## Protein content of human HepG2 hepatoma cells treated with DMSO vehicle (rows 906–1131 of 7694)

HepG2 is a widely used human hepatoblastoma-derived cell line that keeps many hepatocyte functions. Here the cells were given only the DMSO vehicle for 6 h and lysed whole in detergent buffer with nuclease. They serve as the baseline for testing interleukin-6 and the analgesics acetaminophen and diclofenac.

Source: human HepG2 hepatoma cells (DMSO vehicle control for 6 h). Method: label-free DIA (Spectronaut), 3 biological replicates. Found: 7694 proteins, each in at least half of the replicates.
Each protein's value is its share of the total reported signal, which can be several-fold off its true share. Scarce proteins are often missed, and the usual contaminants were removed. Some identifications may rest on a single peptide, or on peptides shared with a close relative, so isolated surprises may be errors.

906. Angiotensinogen (AGT) [170 ppm]
907. Protein argonaute-2 (AGO2) [170 ppm]
908. 26S proteasome non-ATPase regulatory subunit 8 (PSMD8) [170 ppm]
909. Serpin B6 (SERPINB6) [170 ppm]
910. Small ribosomal subunit protein eS27 (RPS27) [170 ppm]
911. PHD finger-like domain-containing protein 5A (PHF5A) [170 ppm]
912. Serine/threonine-protein phosphatase PGAM5, mitochondrial (PGAM5) [170 ppm]
913. Cytoplasmic dynein 1 light intermediate chain 2 (DYNC1LI2) [170 ppm]
914. Peptidyl-prolyl cis-trans isomerase FKBP2 (FKBP2) [170 ppm]
915. Lysosomal protective protein (CTSA) [170 ppm]
916. Lanosterol synthase (LSS) [170 ppm]
917. DnaJ homolog subfamily A member 3, mitochondrial (DNAJA3) [170 ppm]
918. Eukaryotic translation initiation factor 3 subunit F (EIF3F) [170 ppm]
919. Hepatocyte nuclear factor 4-alpha (HNF4A) [170 ppm]
920. Pre-mRNA-processing factor 40 homolog A (PRPF40A) [170 ppm]
921. Peptidyl-prolyl cis-trans isomerase FKBP10 (FKBP10) [170 ppm]
922. Aflatoxin B1 aldehyde reductase member 2 (AKR7A2) [170 ppm]
923. Proteasome subunit alpha type-2 (PSMA2) [170 ppm]
924. Isovaleryl-CoA dehydrogenase, mitochondrial (IVD) [170 ppm]
925. Transmembrane reductase CYB561D2 (CYB561D2) [170 ppm]
926. Signal recognition particle subunit SRP68 (SRP68) [170 ppm]
927. Complement component 1 Q subcomponent-binding protein, mitochondrial (C1QBP) [170 ppm]
928. Sterol 26-hydroxylase, mitochondrial (CYP27A1) [170 ppm]
929. Tubulin alpha-1C chain (TUBA1C) [170 ppm]
930. Amine oxidase [flavin-containing] B (MAOB) [170 ppm]
931. Signal transducer and activator of transcription 1-alpha/beta (STAT1) [170 ppm]
932. Inhibitor of nuclear factor kappa-B kinase-interacting protein (IKBIP) [160 ppm]
933. Cleavage and polyadenylation specificity factor subunit 6 (CPSF6) [160 ppm]
934. Pre-mRNA-processing-splicing factor 8 (PRPF8) [160 ppm]
935. ATP-dependent RNA helicase DDX42 (DDX42) [160 ppm]
936. Single-stranded DNA-binding protein, mitochondrial (SSBP1) [160 ppm]
937. Transmembrane protein 33 (TMEM33) [160 ppm]
938. Cytotoxic granule associated RNA binding protein TIA1 (TIA1) [160 ppm]
939. Apoptosis inhibitor 5 (API5) [160 ppm]
940. Ribosomal protein eL42-like (RPL36AL) [160 ppm]
941. Cytoplasmic tRNA 2-thiolation protein 2 (CTU2) [160 ppm]
942. ADP/ATP translocase 1 (SLC25A4) [160 ppm]
943. Heterochromatin protein 1-binding protein 3 (HP1BP3) [160 ppm]
944. Actin-related protein 2/3 complex subunit 3 (ARPC3) [160 ppm]
945. Large ribosomal subunit protein eL43 (RPL37A) [160 ppm]
946. Protein strawberry notch homolog 2 (SBNO2) [160 ppm]
947. Mannose-P-dolichol utilization defect 1 protein (MPDU1) [160 ppm]
948. Adenylosuccinate synthetase isozyme 2 (ADSS2) [160 ppm]
949. Thymidylate kinase (DTYMK) [160 ppm]
950. ERO1-like protein alpha (ERO1A) [160 ppm]
951. Cytochrome c oxidase subunit 5B, mitochondrial (COX5B) [160 ppm]
952. Asparagine synthetase [glutamine-hydrolyzing] (ASNS) [160 ppm]
953. NHP2-like protein 1 (SNU13) [160 ppm]
954. Phenylalanine--tRNA ligase alpha subunit (FARSA) [160 ppm]
955. Tumor protein D54 (TPD52L2) [160 ppm]
956. Cytochrome c oxidase subunit NDUFA4 (NDUFA4) [160 ppm]
957. Signal recognition particle receptor subunit beta (SRPRB) [160 ppm]
958. E3 ubiquitin/ISG15 ligase TRIM25 (TRIM25) [160 ppm]
959. Argininosuccinate synthase (ASS1) [160 ppm]
960. La-related protein 1 (LARP1) [160 ppm]
961. Nucleolar protein 58 (NOP58) [160 ppm]
962. 3-ketoacyl-CoA thiolase, peroxisomal (ACAA1) [160 ppm]
963. BUB3-interacting and GLEBS motif-containing protein ZNF207 (ZNF207) [160 ppm]
964. Cation-independent mannose-6-phosphate receptor (IGF2R) [160 ppm]
965. Nesprin-2 (SYNE2) [160 ppm]
966. Large ribosomal subunit protein P1 (RPLP1) [160 ppm]
967. Ras GTPase-activating protein-binding protein 2 (G3BP2) [160 ppm]
968. Proteasome subunit beta type-3 (PSMB3) [160 ppm]
969. Calponin-3 (CNN3) [160 ppm]
970. Neutral amino acid transporter B(0) (SLC1A5) [160 ppm]
971. Very long-chain specific acyl-CoA dehydrogenase, mitochondrial (ACADVL) [160 ppm]
972. 6-phosphogluconolactonase (PGLS) [160 ppm]
973. Protein phosphatase 1G (PPM1G) [160 ppm]
974. Elongator complex protein 1 (ELP1) [160 ppm]
975. DNA replication licensing factor MCM5 (MCM5) [160 ppm]
976. RNA-binding protein 14 (RBM14) [160 ppm]
977. 4-trimethylaminobutyraldehyde dehydrogenase (ALDH9A1) [160 ppm]
978. Serine/arginine-rich splicing factor 10 (SRSF10) [160 ppm]
979. Copper chaperone for superoxide dismutase (CCS) [160 ppm]
980. Tubulin-folding cofactor B (TBCB) [160 ppm]
981. Ras-related protein Rab-10 (RAB10) [160 ppm]
982. Transcription factor SOX-13 (SOX13) [160 ppm]
983. Fibronectin (FN1) [160 ppm]
984. Actin-related protein 2/3 complex subunit 1B (ARPC1B) [160 ppm]
985. Serrate RNA effector molecule homolog (SRRT) [160 ppm]
986. U5 small nuclear ribonucleoprotein 40 kDa protein (SNRNP40) [150 ppm]
987. Structural maintenance of chromosomes protein 3 (SMC3) [150 ppm]
988. Peptidyl-prolyl cis-trans isomerase-like 4 (PPIL4) [150 ppm]
989. Sodium-coupled neutral amino acid symporter 2 (SLC38A2) [150 ppm]
990. Developmentally-regulated GTP-binding protein 1 (DRG1) [150 ppm]
991. Importin-4 (IPO4) [150 ppm]
992. Cytoplasmic dynein 1 intermediate chain 2 (DYNC1I2) [150 ppm]
993. Methanethiol oxidase (SELENBP1) [150 ppm]
994. Protein FAM98B (FAM98B) [150 ppm]
995. Aminopeptidase N (ANPEP) [150 ppm]
996. 26S proteasome non-ATPase regulatory subunit 14 (PSMD14) [150 ppm]
997. Malectin (MLEC) [150 ppm]
998. Pyridoxal phosphate homeostasis protein (PLPBP) [150 ppm]
999. Mannosyl-oligosaccharide 1,2-alpha-mannosidase IA (MAN1A1) [150 ppm]
1000. Membrane-associated progesterone receptor component 2 (PGRMC2) [150 ppm]
1001. Succinate--CoA ligase [ADP-forming] subunit beta, mitochondrial (SUCLA2) [150 ppm]
1002. Very-long-chain enoyl-CoA reductase (TECR) [150 ppm]
1003. DNA topoisomerase 2-beta (TOP2B) [150 ppm]
1004. Alpha-2-macroglobulin receptor-associated protein (LRPAP1) [150 ppm]
1005. Profilin-2 (PFN2) [150 ppm]
1006. Guanine nucleotide exchange factor VAV2 (VAV2) [150 ppm]
1007. CAAX prenyl protease 1 homolog (ZMPSTE24) [150 ppm]
1008. Heterogeneous nuclear ribonucleoprotein U-like protein 1 (HNRNPUL1) [150 ppm]
1009. Inositol-3-phosphate synthase 1 (ISYNA1) [150 ppm]
1010. NAD(P) transhydrogenase, mitochondrial (NNT) [150 ppm]
1011. GTPase NRas (NRAS) [150 ppm]
1012. Ubiquitin domain-containing protein UBFD1 (UBFD1) [150 ppm]
1013. Fermitin family homolog 2 (FERMT2) [150 ppm]
1014. U6 snRNA-associated Sm-like protein LSm4 (LSM4) [150 ppm]
1015. Talin-1 (TLN1) [150 ppm]
1016. HLA class I histocompatibility antigen, A alpha chain (HLA-A) [150 ppm]
1017. Nuclear autoantigenic sperm protein (NASP) [150 ppm]
1018. ATP-dependent RNA helicase DDX18 (DDX18) [150 ppm]
1019. Structural maintenance of chromosomes protein 1A (SMC1A) [150 ppm]
1020. NADH dehydrogenase [ubiquinone] 1 alpha subcomplex subunit 10, mitochondrial (NDUFA10) [150 ppm]
1021. Paraspeckle component 1 (PSPC1) [150 ppm]
1022. Eukaryotic translation elongation factor 1 epsilon-1 (EEF1E1) [150 ppm]
1023. Protein TFG (TFG) [150 ppm]
1024. Pinin (PNN) [150 ppm]
1025. Eukaryotic translation initiation factor 1 (EIF1) [150 ppm]
1026. Cyclin-dependent kinase 1 (CDK1) [150 ppm]
1027. 3-beta-hydroxysteroid-Delta(8),Delta(7)-isomerase (EBP) [150 ppm]
1028. Enoyl-CoA delta isomerase 2 (ECI2) [150 ppm]
1029. Cysteine and glycine-rich protein 1 (CSRP1) [150 ppm]
1030. Transforming protein RhoA (RHOA) [150 ppm]
1031. Mitochondrial import receptor subunit TOM40 homolog (TOMM40) [150 ppm]
1032. Quinone oxidoreductase PIG3 (TP53I3) [150 ppm]
1033. Ferritin light chain (FTL) [150 ppm]
1034. Pre-mRNA-processing factor 6 (PRPF6) [150 ppm]
1035. Lysosome-associated membrane glycoprotein 2 (LAMP2) [150 ppm]
1036. Carbonyl reductase [NADPH] 1 (CBR1) [150 ppm]
1037. Receptor expression-enhancing protein 6 (REEP6) [150 ppm]
1038. Oligosaccharyltransferase complex subunit OSTC (OSTC) [150 ppm]
1039. GDP-fucose protein O-fucosyltransferase 1 (POFUT1) [140 ppm]
1040. GMP reductase 2 (GMPR2) [140 ppm]
1041. NADH dehydrogenase [ubiquinone] iron-sulfur protein 5 (NDUFS5) [140 ppm]
1042. Actin-related protein 2/3 complex subunit 2 (ARPC2) [140 ppm]
1043. E3 SUMO-protein ligase RanBP2 (RANBP2) [140 ppm]
1044. Monocarboxylate transporter 4 (SLC16A3) [140 ppm]
1045. Nucleolar protein 56 (NOP56) [140 ppm]
1046. Midkine (MDK) [140 ppm]
1047. Hydroxysteroid dehydrogenase-like protein 2 (HSDL2) [140 ppm]
1048. Serine/threonine-protein phosphatase 2A activator (PTPA) [140 ppm]
1049. NPC intracellular cholesterol transporter 2 (NPC2) [140 ppm]
1050. Serine/threonine-protein kinase Chk1 (CHEK1) [140 ppm]
1051. Golgi apparatus protein 1 (GLG1) [140 ppm]
1052. Protein-L-isoaspartate(D-aspartate) O-methyltransferase (PCMT1) [140 ppm]
1053. Ubiquitin recognition factor in ER-associated degradation protein 1 (UFD1) [140 ppm]
1054. Non-histone chromosomal protein HMG-17 (HMGN2) [140 ppm]
1055. Thioredoxin-related transmembrane protein 1 (TMX1) [140 ppm]
1056. Methylmalonyl-CoA mutase, mitochondrial (MMUT) [140 ppm]
1057. Chromodomain-helicase-DNA-binding protein 4 (CHD4) [140 ppm]
1058. Thioredoxin domain-containing protein 17 (TXNDC17) [140 ppm]
1059. Acetyl-CoA carboxylase 2 (ACACB) [140 ppm]
1060. H/ACA ribonucleoprotein complex subunit 1 (GAR1) [140 ppm]
1061. Peroxisomal sarcosine oxidase (PIPOX) [140 ppm]
1062. Calpain-1 catalytic subunit (CAPN1) [140 ppm]
1063. Cell division cycle 5-like protein (CDC5L) [140 ppm]
1064. V-type proton ATPase subunit B, brain isoform (ATP6V1B2) [140 ppm]
1065. Peptidyl-prolyl cis-trans isomerase NIMA-interacting 4 (PIN4) [140 ppm]
1066. Pre-rRNA-processing protein TSR1 homolog (TSR1) [140 ppm]
1067. Nucleolar protein 14 (NOP14) [140 ppm]
1068. 28S rRNA (cytosine(4447)-C(5))-methyltransferase (NOP2) [140 ppm]
1069. ATP-dependent 6-phosphofructokinase, liver type (PFKL) [140 ppm]
1070. Bifunctional methylenetetrahydrofolate dehydrogenase/cyclohydrolase, mitochondrial (MTHFD2) [140 ppm]
1071. IST1 homolog (IST1) [140 ppm]
1072. Caspase-3 (CASP3) [140 ppm]
1073. NADH dehydrogenase [ubiquinone] 1 alpha subcomplex subunit 9, mitochondrial (NDUFA9) [140 ppm]
1074. RNA cytidine acetyltransferase (NAT10) [140 ppm]
1075. Serine/threonine-protein phosphatase PP1-gamma catalytic subunit (PPP1CC) [140 ppm]
1076. Protein phosphatase 1 regulatory subunit 7 (PPP1R7) [140 ppm]
1077. Catechol O-methyltransferase (COMT) [140 ppm]
1078. Protein kinase C and casein kinase substrate in neurons protein 2 (PACSIN2) [140 ppm]
1079. 3'(2'),5'-bisphosphate nucleotidase 1 (BPNT1) [140 ppm]
1080. DNA topoisomerase 2-alpha (TOP2A) [140 ppm]
1081. Sepiapterin reductase (SPR) [140 ppm]
1082. Cadherin-2 (CDH2) [140 ppm]
1083. ATP synthase peripheral stalk subunit d, mitochondrial (ATP5PD) [140 ppm]
1084. Mitochondrial protein C2orf69 (C2orf69) [140 ppm]
1085. Signal recognition particle subunit SRP54 (SRP54) [140 ppm]
1086. Cullin-associated NEDD8-dissociated protein 1 (CAND1) [140 ppm]
1087. Rho-associated protein kinase 2 (ROCK2) [140 ppm]
1088. Myb-binding protein 1A (MYBBP1A) [140 ppm]
1089. Heterogeneous nuclear ribonucleoprotein H2 (HNRNPH2) [140 ppm]
1090. Abl interactor 2 (ABI2) [140 ppm]
1091. Alpha-actinin-2 (ACTN2) [140 ppm]
1092. DnaJ homolog subfamily C member 9 (DNAJC9) [140 ppm]
1093. Nucleoprotein TPR (TPR) [140 ppm]
1094. Prolyl endopeptidase (PREP) [140 ppm]
1095. Regulation of nuclear pre-mRNA domain-containing protein 1B (RPRD1B) [140 ppm]
1096. Leukocyte elastase inhibitor (SERPINB1) [140 ppm]
1097. Clustered mitochondria protein homolog (CLUH) [140 ppm]
1098. Glutamine synthetase (GLUL) [140 ppm]
1099. Isoleucine--tRNA ligase, mitochondrial (IARS2) [140 ppm]
1100. 26S proteasome non-ATPase regulatory subunit 6 (PSMD6) [140 ppm]
1101. H/ACA ribonucleoprotein complex subunit DKC1 (DKC1) [140 ppm]
1102. Ran GTPase-activating protein 1 (RANGAP1) [140 ppm]
1103. Dipeptidyl peptidase 3 (DPP3) [140 ppm]
1104. Acetyl-coenzyme A synthetase, cytoplasmic (ACSS2) [140 ppm]
1105. Cell cycle and apoptosis regulator protein 2 (CCAR2) [140 ppm]
1106. Sorting nexin-2 (SNX2) [140 ppm]
1107. Transcription factor BTF3 (BTF3) [140 ppm]
1108. Ribose-phosphate pyrophosphokinase 1 (PRPS1) [130 ppm]
1109. Ras GTPase-activating-like protein IQGAP2 (IQGAP2) [130 ppm]
1110. Extended synaptotagmin-1 (ESYT1) [130 ppm]
1111. Inositol 1,4,5-trisphosphate-gated calcium channel ITPR2 (ITPR2) [130 ppm]
1112. Large neutral amino acids transporter small subunit 1 (SLC7A5) [130 ppm]
1113. Acetyl-CoA carboxylase 1 (ACACA) [130 ppm]
1114. Sorting and assembly machinery component 50 homolog (SAMM50) [130 ppm]
1115. Chloride intracellular channel protein 4 (CLIC4) [130 ppm]
1116. Small ribosomal subunit protein bS1m (MRPS28) [130 ppm]
1117. Spliceosome associated factor 3, U4/U6 recycling protein (SART3) [130 ppm]
1118. BOS complex subunit NOMO2 (NOMO2) [130 ppm]
1119. ATPase family gene 2 protein homolog A (AFG2A) [130 ppm]
1120. Ubiquitin-like modifier-activating enzyme 7 (UBA7) [130 ppm]
1121. AP-1 complex subunit beta-1 (AP1B1) [130 ppm]
1122. UV excision repair protein RAD23 homolog B (RAD23B) [130 ppm]
1123. Exosome RNA helicase MTR4 (MTREX) [130 ppm]
1124. Twinfilin-2 (TWF2) [130 ppm]
1125. Charged multivesicular body protein 4a (CHMP4A) [130 ppm]
1126. Delta(14)-sterol reductase LBR (LBR) [130 ppm]
1127. HLA class I histocompatibility antigen, C alpha chain (HLA-C) [130 ppm]
1128. RNA-binding protein 4B (RBM4B) [130 ppm]
1129. GrpE protein homolog 1, mitochondrial (GRPEL1) [130 ppm]
1130. Oxygen-dependent coproporphyrinogen-III oxidase, mitochondrial (CPOX) [130 ppm]
1131. DAZ-associated protein 1 (DAZAP1) [130 ppm]